Igh-3 in Mus musculus

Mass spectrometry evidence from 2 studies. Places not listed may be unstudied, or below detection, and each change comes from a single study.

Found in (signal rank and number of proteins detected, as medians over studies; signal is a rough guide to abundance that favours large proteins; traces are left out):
* sciatic nerve: no. 320 of 6800 (2 studies, 220 to 410)
* paw skin: no. 700 of 6900 (2 studies, 410 to 1000)

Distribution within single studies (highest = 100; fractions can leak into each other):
* sciatic nerve 100, paw skin 48, dorsal root ganglion 46, dorsal spinal cord 6

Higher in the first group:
* 14-week-old vs 4-week-old females — paw skin (dermis and epidermis) of C57BL/6J mice — 1.9x (n=4)
* 14-week-old vs 4-week-old females — sciatic nerve of C57BL/6J mice — 1.8x (n=3)

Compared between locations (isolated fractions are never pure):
* dorsal spinal cord vs dorsal root ganglia — Mus musculus — 6.9x lower (n=6)